Cer 18:1;O2/18:2

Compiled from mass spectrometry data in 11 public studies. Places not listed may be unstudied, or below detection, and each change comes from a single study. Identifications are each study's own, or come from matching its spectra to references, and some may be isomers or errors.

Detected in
- head (Drosophila melanogaster)  1 study
- blood plasma (Homo sapiens)  1 study
- bone (Homo sapiens)  1 study
- intestinal lumen (Homo sapiens)  1 study
- stool (Homo sapiens)  1 study
- T3M4 cells (Homo sapiens)  1 study
- feces (Mus musculus)  1 study
- liver (Mus musculus)  1 study
- liver tumor (Mus musculus)  1 study
- ear skin (Mus musculus)  1 study
- cerebral cortex (Mus musculus)  1 study
- feces (microbial community with Homo sapiens)  1 study

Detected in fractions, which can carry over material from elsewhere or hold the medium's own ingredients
- SH-SY5Y cells, endolysosomes (Homo sapiens)  1 study

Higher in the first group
- Spade vs wild type at 8 weeks [ear skin of mice at 8 weeks of age]: 1.6x (n=4)
- Spade vs wild type at 10 weeks [ear skin of mice at 10 weeks of age]: 7.5x (n=3)